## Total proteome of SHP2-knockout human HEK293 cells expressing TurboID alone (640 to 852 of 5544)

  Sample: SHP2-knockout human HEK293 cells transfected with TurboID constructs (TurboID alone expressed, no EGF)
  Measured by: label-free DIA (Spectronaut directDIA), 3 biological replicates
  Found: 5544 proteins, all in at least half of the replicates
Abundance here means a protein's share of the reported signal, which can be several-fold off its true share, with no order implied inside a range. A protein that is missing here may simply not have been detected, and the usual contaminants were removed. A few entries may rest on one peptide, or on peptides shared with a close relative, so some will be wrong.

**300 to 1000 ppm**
symbol	accession	protein
ABCE1	P61221	ATP-binding cassette sub-family E member 1
ACADM	P11310	Medium-chain specific acyl-CoA dehydrogenase, mitochondrial
ACAT2	Q9BWD1	Acetyl-CoA acetyltransferase, cytosolic
ACLY	P53396	ATP-citrate synthase
ACOT13	Q9NPJ3	Acyl-coenzyme A thioesterase 13
ACTR2	P61160	Actin-related protein 2
ACTR3	P61158	Actin-related protein 3
ADAR	P55265	Double-stranded RNA-specific adenosine deaminase
ADH5	P11766	Alcohol dehydrogenase class-3
ADSL	P30566	Adenylosuccinate lyase
AK3	Q9UIJ7	GTP:AMP phosphotransferase AK3, mitochondrial
AKR7A2	O43488	Aflatoxin B1 aldehyde reductase member 2
ALDH1B1	P30837	Aldehyde dehydrogenase X, mitochondrial
ALDH5A1	P51649	Succinate-semialdehyde dehydrogenase, mitochondrial
ALDH9A1	P49189	4-trimethylaminobutyraldehyde dehydrogenase
ANP32E	Q9BTT0	Acidic leucine-rich nuclear phosphoprotein 32 family member E
ANXA4	P09525	Annexin A4
ANXA7	P20073	Annexin A7
APRT	P07741	Adenine phosphoribosyltransferase
ARF5	P84085	ADP-ribosylation factor 5
ARPC3	O15145	Actin-related protein 2/3 complex subunit 3
ARPC4	P59998	Actin-related protein 2/3 complex subunit 4
ATP5ME	P56385	ATP synthase F(0) complex subunit e, mitochondrial
ATP5MK	Q96IX5	ATP synthase F(0) complex subunit k, mitochondrial
ATXN10	Q9UBB4	Ataxin-10
BCAT2	O15382	Branched-chain-amino-acid aminotransferase, mitochondrial
BLMH	Q13867	Bleomycin hydrolase
BTF3	P20290	Transcription factor BTF3
CALD1	E7EX44	Caldesmon
CAPN1	P07384	Calpain-1 catalytic subunit
CAPZA2	P47755	F-actin-capping protein subunit alpha-2
CCDC47	Q96A33	PAT complex subunit CCDC47
CDK1	P06493	Cyclin-dependent kinase 1
CDK4	P11802	Cyclin-dependent kinase 4
CHLSN	Q9BRJ6	Protein cholesin
CHMP4B	Q9H444	Charged multivesicular body protein 4b
CHTOP	Q9Y3Y2	Chromatin target of PRMT1 protein
CMBL	Q96DG6	Carboxymethylenebutenolidase homolog
CMPK1	P30085	UMP-CMP kinase
COA3	Q9Y2R0	Cytochrome c oxidase assembly factor 3 homolog, mitochondrial
CORO1C	Q9ULV4	Coronin-1C
CPNE1	Q99829	Copine-1
CPNE3	O75131	Copine-3
CPT1A	P50416	Carnitine O-palmitoyltransferase 1, liver isoform
CPT2	P23786	Carnitine O-palmitoyltransferase 2, mitochondrial
CPVL	Q9H3G5	Probable serine carboxypeptidase CPVL
CRYZ	Q08257	Quinone oxidoreductase
CSRP1	P21291	Cysteine and glycine-rich protein 1
CTBP1	Q13363	C-terminal-binding protein 1
CTNNBL1	Q8WYA6	Beta-catenin-like protein 1
DDX39A	O00148	ATP-dependent RNA helicase DDX39A
DDX46	Q7L014	Probable ATP-dependent RNA helicase DDX46
DDX6	P26196	Probable ATP-dependent RNA helicase DDX6
DLAT	P10515	Dihydrolipoyllysine-residue acetyltransferase component of pyruvate dehydrogenase complex, mitochondrial
DPYSL2	A0A1C7CYX9	Dihydropyrimidinase-related protein 2
DPYSL5	Q9BPU6	Dihydropyrimidinase-related protein 5
DROSHA	Q9NRR4	Ribonuclease 3
EBP	Q15125	3-beta-hydroxysteroid-Delta(8),Delta(7)-isomerase
EEF1E1	O43324	Eukaryotic translation elongation factor 1 epsilon-1
EIF1	P41567	Eukaryotic translation initiation factor 1
EIF3C	Q99613	Eukaryotic translation initiation factor 3 subunit C
EIF3F	O00303	Eukaryotic translation initiation factor 3 subunit F
EIF4B	P23588	Eukaryotic translation initiation factor 4B
EIF4E	P06730	Eukaryotic translation initiation factor 4E
EPB41L2	O43491	Band 4.1-like protein 2
EPHX1	P07099	Epoxide hydrolase 1
ERH	P84090	Enhancer of rudimentary homolog
ERO1A	Q96HE7	ERO1-like protein alpha
EXOSC6	Q5RKV6	Exosome complex component MTR3
FABP5	Q01469	Fatty acid-binding protein 5
FAM136A	Q96C01	Protein FAM136A
FAM98B	Q52LJ0	Protein FAM98B
FARSA	Q9Y285	Phenylalanine--tRNA ligase alpha subunit
FHL1	Q5JXI8	Four and a half LIM domains protein 1
FKBP8	Q14318	Peptidyl-prolyl cis-trans isomerase FKBP8
FLNC	Q14315	Filamin-C
GGCT	O75223	Gamma-glutamylcyclotransferase
GLRX3	O76003	Glutaredoxin-3
GMPS	P49915	GMP synthase [glutamine-hydrolyzing]
GNAI2	P04899	Guanine nucleotide-binding protein G(i) subunit alpha-2
GNL3	Q9BVP2	Guanine nucleotide-binding protein-like 3
GOT1	P17174	Aspartate aminotransferase, cytoplasmic
GRHPR	Q9UBQ7	Glyoxylate reductase/hydroxypyruvate reductase
GSTK1	Q9Y2Q3	Glutathione S-transferase kappa 1
GTF2I	P78347	General transcription factor II-I
HAGH	Q16775	Hydroxyacylglutathione hydrolase, mitochondrial
HARS1	P12081	Histidine--tRNA ligase, cytoplasmic
HCFC1	P51610	Host cell factor 1
HDAC1	Q13547	Histone deacetylase 1
HDGF	P51858	Hepatoma-derived growth factor
HEXB	P07686	Beta-hexosaminidase subunit beta
HK1	P19367	Hexokinase-1
HM13	Q8TCT9	Signal peptide peptidase
HNRNPDL	O14979	Heterogeneous nuclear ribonucleoprotein D-like
HSDL2	Q6YN16	Hydroxysteroid dehydrogenase-like protein 2
IARS1	P41252	Isoleucine--tRNA ligase, cytoplasmic
IARS2	Q9NSE4	Isoleucine--tRNA ligase, mitochondrial
IPO5	O00410	Importin-5
IPO7	O95373	Importin-7
KARS1	Q15046	Lysine--tRNA ligase
KCTD12	Q96CX2	BTB/POZ domain-containing protein KCTD12
LAP3	P28838	Cytosol aminopeptidase
LONP1	K7EKE6	\Lon protease homolog, mitochondrial\
LUC7L2	A0A0A6YYJ8	Putative RNA-binding protein Luc7-like 2
MAGOHB	Q96A72	Protein mago nashi homolog 2
MANF	P55145	Mesencephalic astrocyte-derived neurotrophic factor
MGST3	O14880	Glutathione S-transferase 3, mitochondrial
MRPL23	Q16540	Large ribosomal subunit protein uL23m
MRPL45	Q9BRJ2	Large ribosomal subunit protein mL45
MRPL46	Q9H2W6	Large ribosomal subunit protein mL46
MRPS28	Q9Y2Q9	Small ribosomal subunit protein bS1m
MTCH2	Q9Y6C9	Mitochondrial carrier homolog 2
MTPAP	Q9NVV4	Poly(A) RNA polymerase, mitochondrial
NAA10	P41227	N-alpha-acetyltransferase 10
NAMPT	P43490	Nicotinamide phosphoribosyltransferase
NDUFA5	Q16718	NADH dehydrogenase [ubiquinone] 1 alpha subcomplex subunit 5
NDUFB9	Q9Y6M9	NADH dehydrogenase [ubiquinone] 1 beta subcomplex subunit 9
NDUFS7	O75251	NADH dehydrogenase [ubiquinone] iron-sulfur protein 7, mitochondrial
NNT	Q13423	NAD(P) transhydrogenase, mitochondrial
NSF	P46459	Vesicle-fusing ATPase
NSFL1C	Q9UNZ2	NSFL1 cofactor p47
OCIAD2	Q56VL3	OCIA domain-containing protein 2
OLA1	Q9NTK5	Obg-like ATPase 1
OTUB1	Q96FW1	Ubiquitin thioesterase OTUB1
PDCD6IP	Q8WUM4	Programmed cell death 6-interacting protein
PDLIM1	O00151	PDZ and LIM domain protein 1
PFKP	Q01813	ATP-dependent 6-phosphofructokinase, platelet type
PGD	P52209	6-phosphogluconate dehydrogenase, decarboxylating
PGM2	Q96G03	Phosphopentomutase
PIN1	Q13526	Peptidyl-prolyl cis-trans isomerase NIMA-interacting 1
PMPCA	Q10713	Mitochondrial-processing peptidase subunit alpha
PMPCB	O75439	Mitochondrial-processing peptidase subunit beta
PPA2	Q9H2U2	Inorganic pyrophosphatase 2, mitochondrial
PPP1CA	P62136	Serine/threonine-protein phosphatase PP1-alpha catalytic subunit
PPP2R2A	P63151	Serine/threonine-protein phosphatase 2A 55 kDa regulatory subunit B alpha isoform
PPT1	P50897	Palmitoyl-protein thioesterase 1
PRPF4	O43172	U4/U6 small nuclear ribonucleoprotein Prp4
PRPF6	O94906	Pre-mRNA-processing factor 6
PSMA3	P25788	Proteasome subunit alpha type-3
PSMB6	P28072	Proteasome subunit beta type-6
PSMC1	P62191	26S proteasome regulatory subunit 4
PSMD1	Q99460	26S proteasome non-ATPase regulatory subunit 1
PSMD11	O00231	26S proteasome non-ATPase regulatory subunit 11
PSMD13	Q9UNM6	26S proteasome non-ATPase regulatory subunit 13
PSMD6	Q15008	26S proteasome non-ATPase regulatory subunit 6
RAB10	P61026	Ras-related protein Rab-10
RAB6A	P20340	Ras-related protein Rab-6A
RARS1	P54136	Arginine--tRNA ligase, cytoplasmic
RBM25	P49756	RNA-binding protein 25
RBM39	Q14498	RNA-binding protein 39
RBM4	Q9BWF3	RNA-binding protein 4
REEP5	Q00765	Receptor expression-enhancing protein 5
RER1	O15258	Protein RER1
RHOA	P61586	Transforming protein RhoA
RNH1	P13489	Ribonuclease inhibitor
RPL29	P47914	Large ribosomal subunit protein eL29
RPL38	P63173	Large ribosomal subunit protein eL38
RRBP1	Q9P2E9	Ribosome-binding protein 1
RRM1	P23921	Ribonucleoside-diphosphate reductase large subunit
RRP1B	Q14684	Ribosomal RNA processing protein 1 homolog B
RTN3	O95197	Reticulon-3
RTN4	F8W914	Reticulon
SAE1	Q9UBE0	SUMO-activating enzyme subunit 1
SEPTIN9	Q9UHD8	Septin-9
SF3A2	Q15428	Splicing factor 3A subunit 2
SLC25A1	P53007	Tricarboxylate transport protein, mitochondrial
SLC25A4	V9GYG0	ADP/ATP translocase 1
SMC3	Q9UQE7	Structural maintenance of chromosomes protein 3
SNRNP200	O75643	U5 small nuclear ribonucleoprotein 200 kDa helicase
SNRNP40	Q96DI7	U5 small nuclear ribonucleoprotein 40 kDa protein
SNRPC	P09234	U1 small nuclear ribonucleoprotein C
SORD	Q00796	Sorbitol dehydrogenase
SPTLC1	O15269	Serine palmitoyltransferase 1
SRRM2	Q9UQ35	Serine/arginine repetitive matrix protein 2
SSR1	P43307	Translocon-associated protein subunit alpha
STX12	Q86Y82	Syntaxin-12
STX7	O15400	Syntaxin-7
SUCLG2	Q96I99	Succinate--CoA ligase [GDP-forming] subunit beta, mitochondrial
TBCB	Q99426	Tubulin-folding cofactor B
TECR	Q9NZ01	Very-long-chain enoyl-CoA reductase
TFG	Q92734	Protein TFG
TFRC	P02786	Transferrin receptor protein 1
TIMM13	Q9Y5L4	Mitochondrial import inner membrane translocase subunit Tim13
TIMM44	O43615	Mitochondrial import inner membrane translocase subunit TIM44
TIMM50	Q3ZCQ8	Mitochondrial import inner membrane translocase subunit TIM50
TMEM33	P57088	Transmembrane protein 33
TMEM43	Q9BTV4	Transmembrane protein 43
TOMM40	O96008	Mitochondrial import receptor subunit TOM40 homolog
TPI1	P60174	Triosephosphate isomerase
TSN	Q15631	Translin
TUBB2B	Q9BVA1	Tubulin beta-2B chain
TXNL1	O43396	Thioredoxin-like protein 1
UBE2M	P61081	NEDD8-conjugating enzyme Ubc12
UBE2N	P61088	Ubiquitin-conjugating enzyme E2 N
USP7	Q93009	Ubiquitin carboxyl-terminal hydrolase 7
VAT1	Q99536	Synaptic vesicle membrane protein VAT-1 homolog
VBP1	P61758	Prefoldin subunit 3
VPS35	Q96QK1	Vacuolar protein sorting-associated protein 35
WDR1	O75083	WD repeat-containing protein 1

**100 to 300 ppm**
gene name	protein id	protein
AHSA1	O95433	Activator of 90 kDa heat shock protein ATPase homolog 1
CDC5L	Q99459	Cell division cycle 5-like protein
DNPH1	O43598	5-hydroxymethyl-dUMP N-hydrolase
GNB1	P62873	Guanine nucleotide-binding protein G(I)/G(S)/G(T) subunit beta-1
MRPL19	P49406	Large ribosomal subunit protein bL19m
NDUFS3	O75489	NADH dehydrogenase [ubiquinone] iron-sulfur protein 3, mitochondrial
NMT1	P30419	Glycylpeptide N-tetradecanoyltransferase 1
NOP58	Q9Y2X3	Nucleolar protein 58
PSMC3	R4GNH3	26S protease regulatory subunit 6A
PSMC4	P43686	26S proteasome regulatory subunit 6B
RNPS1	Q15287	RNA-binding protein with serine-rich domain 1
SEC61A1	P61619	Protein transport protein Sec61 subunit alpha isoform 1
THOP1	P52888	Thimet oligopeptidase
WARS1	P23381	Tryptophan--tRNA ligase, cytoplasmic